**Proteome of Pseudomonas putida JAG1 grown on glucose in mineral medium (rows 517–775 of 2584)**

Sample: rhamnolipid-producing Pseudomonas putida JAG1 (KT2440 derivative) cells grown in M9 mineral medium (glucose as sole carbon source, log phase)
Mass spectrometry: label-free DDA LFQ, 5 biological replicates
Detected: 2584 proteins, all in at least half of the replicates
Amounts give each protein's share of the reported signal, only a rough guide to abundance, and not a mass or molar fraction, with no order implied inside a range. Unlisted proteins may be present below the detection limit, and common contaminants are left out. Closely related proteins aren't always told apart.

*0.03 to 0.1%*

| symbol | description |
| --- | --- |
| acnA-I | Aconitate hydratase |
| acnA-II | aconitate hydratase |
| alaC | Aminotransferase |
| argF | Ornithine carbamoyltransferase |
| bioB | Biotin synthase |
| bktB | Beta-ketothiolase BktB |
| cc | Cytochrome c4 |
| ccoO-II | Cytochrome c oxidase subunit, cbb3-type |
| cmk | Cytidylate kinase |
| cmpX | Small-conductance mechanosensitive channel |
| copA-II | Copper resistance protein A |
| corC | Magnesium and cobalt efflux protein CorC |
| cysH | Adenosine 5-phosphosulfate reductase |
| dnaJ | Chaperone protein DnaJ |
| dppA-II | Dipeptide ABC transporter-periplasmic binding protein |
| dppA-III | Dipeptide ABC transporter-periplasmic binding protein |
| dsbA | Thiol:disulfide interchange protein |
| fadA | 3-ketoacyl-CoA thiolase |
| fadD-I | Long-chain-fatty-acid--CoA ligase |
| ffh | Signal recognition particle protein |
| fleQ | Transcriptional regulator FleQ |
| fusB | Elongation factor G 2 |
| gatA | Glutamyl-tRNA(Gln) amidotransferase subunit A |
| gcvT | Aminomethyltransferase |
| gdhB | NAD-specific glutamate dehydrogenase |
| glmM | Phosphoglucosamine mutase |
| glpE | Thiosulfate sulfurtransferase GlpE |
| gltD | Glutamate synthase (NADPH) beta subunit |
| gntZ | 6-phosphogluconate dehydrogenase, decarboxylating |
| greA | Transcription elongation factor GreA |
| gtsC | Mannose/glucose ABC transporter, permease protein |
| hemE | Uroporphyrinogen decarboxylase |
| hisI | Phosphoribosyl-AMP cyclohydrolase |
| hisS | Histidine--tRNA ligase |
| hslO | 33 kDa chaperonin |
| hyuC | N-carbamoyl-beta-alanine amidohydrolase/allantoine amidohydrolase 2 |
| ivd | Isovaleryl-CoA dehydrogenase, mitochondrial |
| kauB | 4-guanidinobutyraldehyde dehydrogenase |
| kdsA2 | 2-dehydro-3-deoxyphosphooctonate aldolase 2 |
| lptB | Lipopolysaccharide export system ATP-binding protein LptB |
| metG | Methionine--tRNA ligase |
| murG | UDP-N-acetylglucosamine--N-acetylmuramyl-(pentapeptide) pyrophosphoryl-undecaprenol N-acetylglucosamine transferase |
| nfuA | Fe/S biogenesis protein NfuA |
| nuoF | NADH-quinone oxidoreductase subunit F |
| nuoG | NADH-quinone oxidoreductase subunit G |
| nuoI | NADH-quinone oxidoreductase subunit I |
| nusB | Transcription antitermination protein NusB |
| ompR | DNA-binding dual transcriptional regulator OmpR |
| pdxJ | Pyridoxine 5'-phosphate synthase |
| petA | Ubiquinol-cytochrome c reductase iron-sulfur subunit |
| pgm | Phosphoglucomutase |
| phaA | Poly(3-hydroxyalkanoate) polymerase 1 |
| pntAA | proton-translocating NAD(P)(+) transhydrogenase |
| ppk | Polyphosphate kinase |
| PP_0017 | Transcriptional regulator |
| PP_0183 | Glutathione S-transferase |
| PP_0287 | AsmA domain-containing protein |
| PP_0893 | ThiJ/PfpI family protein |
| PP_1060 | Glutamate synthase, large subunit |
| PP_1291 | PhoH family protein |
| PP_1325 | Lipoprotein |
| PP_1502 | OmpA family protein |
| PP_1776 | mannose-1-phosphate guanylyltransferase |
| PP_1826 | Hydrolase, isochorismatase family |
| PP_2292 | Apea-like HEPN domain-containing protein |
| PP_2320 | L,D-TPase catalytic domain-containing protein |
| PP_2396 | DUF4174 domain-containing protein |
| PP_2663 | GfdT protein |
| PP_2675 | Cytochrome c-type protein |
| PP_3186 | Aminopyrimidine aminohydrolase |
| PP_3492 | Short-chain acyl-CoA dehydrogenase |
| PP_3649 | Transcriptional regulator, GntR family |
| PP_3788 | Non-ribosomal peptide synthetase |
| PP_4168 | Lipase |
| PP_4283 | Transcriptional regulator, GntR family |
| PP_4506 | Putative NAD(P)H nitroreductase |
| PP_4704 | DUF748 domain-containing protein |
| PP_4994 | TonB C-terminal domain-containing protein |
| PP_5070 | ParA family protein |
| PP_5292 | Catabolite repression control protein |
| PP_5304 | Lipoprotein |
| PP_5488 | Uncharacterized protein |
| PP_5517 | Phage protein |
| PP_5531 | DUF1993 domain-containing protein |
| prfB | Peptide chain release factor 2 |
| ptxB | Phosphonate transport system-binding protein |
| purK | N5-carboxyaminoimidazole ribonucleotide synthase |
| purU-II | Formyltetrahydrofolate deformylase |
| pydX | NADP-dependent dihydropyrimidine dehydrogenase subunit |
| pyrB | Aspartate carbamoyltransferase catalytic subunit |
| pyrC | Dihydroorotase-like protein |
| rlmL | Ribosomal RNA large subunit methyltransferase K/L |
| rpmH | Large ribosomal subunit protein bL34 |
| rsfS | Ribosomal silencing factor RsfS |
| serB | Phosphoserine phosphatase |
| spuI | Glutamylpolyamine synthetase |
| trpC | Indole-3-glycerol phosphate synthase |
| trpS | Tryptophan--tRNA ligase |
| xenB | Xenobiotic reductase B |
| ycaC-I | Hydrolase |
| ydiJ | D-2-hydroxyglutarate dehydrogenase |
| yidC | Membrane protein insertase YidC |

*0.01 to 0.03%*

| gene name | protein |
| --- | --- |
| alaA | alanine transaminase |
| algQ | Transcriptional regulatory protein AlgQ |
| aroB | 3-dehydroquinate synthase |
| aroQ1 | 3-dehydroquinate dehydratase 1 |
| astB | N-succinylarginine dihydrolase |
| atoA | 3-oxoadipate CoA-transferase |
| atoB | 3-oxoadipate CoA-transferase |
| betX | Choline / betaine / carnitine ABC transporter-substrate binding protein BetX |
| cheZ | Protein phosphatase CheZ |
| cobW | Protein CobW |
| copB-II | Copper resistance protein B |
| cpo | Non-heme chloroperoxidase |
| ctpA | Carboxy-terminal-processing protease |
| cysB | Transcriptional dual regulator / CysB-O-acetyl-L-serine |
| cysM | Cysteine synthase |
| cysS | Cysteine--tRNA ligase |
| dacB | D-alanyl-D-alanine carboxypeptidase |
| dapF | Diaminopimelate epimerase |
| der | GTPase Der |
| elbB | Glyoxalase |
| fadBA | 3-hydroxyacyl-CoA dehydrogenase type-2 |
| fbpA | Iron(III) iron ABC transporter, periplasmic iron-binding protein |
| fdx | 2Fe-2S ferredoxin |
| fdxA | Ferredoxin 1 |
| folD2 | Bifunctional protein FolD 2 |
| folE1 | GTP cyclohydrolase 1 1 |
| frmA | alcohol dehydrogenase |
| fruB | phosphoenolpyruvate--protein phosphotransferase |
| gcvT-I | aminomethyltransferase |
| glk | Glucokinase |
| glnS | Glutamine--tRNA ligase |
| glpK | Glycerol kinase |
| glxR | Tartronate semialdehyde reductase |
| grxD | Glutaredoxin |
| hbd | 3-hydroxybutyryl-CoA dehydrogenase |
| hemB | Delta-aminolevulinic acid dehydratase |
| hisC | Histidinol-phosphate aminotransferase |
| hisH | Imidazole glycerol phosphate synthase subunit HisH |
| hscA | Chaperone protein HscA homolog |
| hsdM | site-specific DNA-methyltransferase (adenine-specific) |
| ibpA | Small heat shock protein IbpA |
| ispA | Farnesyl diphosphate synthase |
| ispG | 4-hydroxy-3-methylbut-2-en-1-yl diphosphate synthase (flavodoxin) |
| kdsB | 3-deoxy-manno-octulosonate cytidylyltransferase |
| kdsD | Arabinose 5-phosphate isomerase |
| kguK | 2-ketogluconokinase |
| kguT | 2-ketogluconate transporter, putative |
| ldhA | D-lactate dehydrogenase |
| lepA | Elongation factor 4 |
| liuC | Methylglutaconyl-CoA hydratase |
| lptD | LPS-assembly protein LptD |
| mccA | Methylcrotonyl-CoA carboxylase biotin-containing subunit alpha |
| mccB | Methylcrotonyl-CoA carboxylase biotin-containing subunit beta |
| metZ | O-succinylhomoserine sulfhydrylase |
| mlaD | Phospholipid ABC transporter binding protein |
| motA | Flagellar motor rotation protein |
| mpl | UDP-N-acetylmuramate--L-alanyl-gamma-D-glutamyl-meso-2,6-diaminoheptandioate ligase |
| mrp | Iron-sulfur cluster carrier protein |
| mscL | Large-conductance mechanosensitive channel |
| murC | UDP-N-acetylmuramate--L-alanine ligase |
| murD | UDP-N-acetylmuramoylalanine--D-glutamate ligase |
| murE | UDP-N-acetylmuramoyl-L-alanyl-D-glutamate--2,6-diaminopimelate ligase |
| nadC | nicotinate-nucleotide diphosphorylase (carboxylating) |
| nuoE | NADH-quinone oxidoreductase subunit E |
| nuoL | NADH:ubiquinone oxidoreductase, membrane subunit L |
| obg | GTPase Obg |
| orn | Oligoribonuclease |
| oxyR | Hydrogen peroxide-inducible genes activator |
| pagL-I | Lipid A deacylase |
| pagL-II | Lipid A deacylase |
| pcm | Protein-L-isoaspartate O-methyltransferase |
| pdxH | Pyridoxine/pyridoxamine 5'-phosphate oxidase |
| petB | Cytochrome b |
| pgi1 | Glucose-6-phosphate isomerase 1 |
| pip | Proline iminopeptidase |
| pmbA | Regulatory protease |
| pntB | NAD(P) transhydrogenase subunit beta |
| ppx | Exopolyphosphatase |
| PP_0168 | Surface adhesion protein |
| PP_0188 | Uroporphyrin-III C-methyltransferase |
| PP_0228 | serine O-acetyltransferase |
| PP_0235 | Peroxidase |
| PP_0592 | Oxidoreductase, short chain dehydrogenase/reductase family |
| PP_0750 | Aminopeptidase |
| PP_0804 | Protein secretion ABC efflux system, permease and ATP-binding protein |
| PP_0855 | Ancillary SecYEG translocon subunit |
| PP_1111 | Synthetase |
| PP_1113 | cysteine synthase |
| PP_1184 | Dienelactone hydrolase family protein |
| PP_1190 | DUF1456 family protein |
| PP_1207 | HIT domain-containing protein |
| PP_1230 | DUF945 domain-containing protein |
| PP_1322 | Lipoprotein |
| PP_1661 | Dehydrogenase subunit |
| PP_1663 | Dehydrogenase |
| PP_1756 | DUF2059 domain-containing protein |
| PP_1779 | Lipopolysaccharide ABC export system, ATP-binding protein |
| PP_1816 | Alcohol dehydrogenase, zinc-containing |
| PP_2128 | CheV-like chemotaxis protein |
| PP_2182 | ProQ/FinO domain-containing protein |
| PP_2187 | Universal stress protein family |
| PP_2215 | Acetyl-CoA acetyltransferase |
| PP_2364 | Peptidase M14 carboxypeptidase A domain-containing protein |
| PP_2442 | UPF0502 protein PP_2442 |
| PP_2528 | O-acetylhomoserine (Thiol)-lyase |
| PP_2568 | Ring-cleaving dioxygenase |
| PP_2678 | Hydrolase |
| PP_3106 | Gp5/Type VI secretion system Vgr protein OB-fold domain-containing protein |
| PP_3383 | Gluconate 2-dehydrogenase flavoprotein subunit |
| PP_3431 | D-lactate dehydratase |
| PP_3638 | Acyl-CoA dehydrogenase |
| PP_3742 | Glutathione S-transferase family protein |
| PP_4104 | Glutathione S-transferase family protein |
| PP_4517 | YecA family protein |
| PP_4552 | MaoC-like domain-containing protein |
| PP_4555 | YCII-related domain-containing protein |
| PP_4573 | ATPase, AAA family |
| PP_4677 | CDP-diacylglycerol--glycerol-3-phosphate 3-phosphatidyltransferase |
| PP_4682 | Uncharacterized protein |
| PP_4881 | Iron ABC transporter, periplasmic iron-binding protein |
| PP_4920 | Lipoprotein |
| PP_4931 | FAD dependent oxidoreductase domain-containing protein |
| PP_4939 | Glycosyltransferase family 2 protein |
| PP_4975 | Long-chain acyl-CoA thioester hydrolase family protein |
| PP_5096 | Factor involved in shape determination |
| PP_5201 | UPF0149 protein PP_5201 |
| PP_5641 | Uncharacterized protein |
| PP_5643 | Uncharacterized protein |
| pqqC | Pyrroloquinoline-quinone synthase |
| prc | Tail-specific protease prc |
| proA | Gamma-glutamyl phosphate reductase |
| proI | Pyrroline-5-carboxylate reductase |
| psd | Phosphatidylserine decarboxylase proenzyme |
| ptxS | HTH-type transcriptional regulator PtxS |
| pyrD | Dihydroorotate dehydrogenase (quinone) |
| pyrF | Orotidine 5'-phosphate decarboxylase |
| regA | Photosynthetic apparatus regulatory protein RegA |
| rhdA | Sulfurtransferase |
| ribH | 6,7-dimethyl-8-ribityllumazine synthase |
| rimP | Ribosome maturation factor RimP |
| rlmB | 23S rRNA (guanosine-2'-O-)-methyltransferase RlmB |
| rlmE | Ribosomal RNA large subunit methyltransferase E |
| sbp-I | Sulfate ABC transporter |
| spuC-II | Polyamine:pyruvate transaminase |
| srmB | ATP-dependent DEAD-box RNA helicase require for 50S ribosomal subunit biogenesis |
| tgt | Queuine tRNA-ribosyltransferase |
| topA | DNA topoisomerase 1 |
| trpD | Anthranilate phosphoribosyltransferase |
| ubiE | Ubiquinone/menaquinone biosynthesis C-methyltransferase UbiE |
| ubiG | Ubiquinone biosynthesis O-methyltransferase |
| xpt | Xanthine phosphoribosyltransferase |
| ybeZ | PhoH-like protein |
| yciK | Oxidoreductase |
| yeaD | Putative glucose-6-phosphate 1-epimerase |
| yfhM | Alpha-2-macroglobulin |
| yhgF | Transcriptional accessory protein |
| yqeF | Acetyl-CoA acetyltransferase |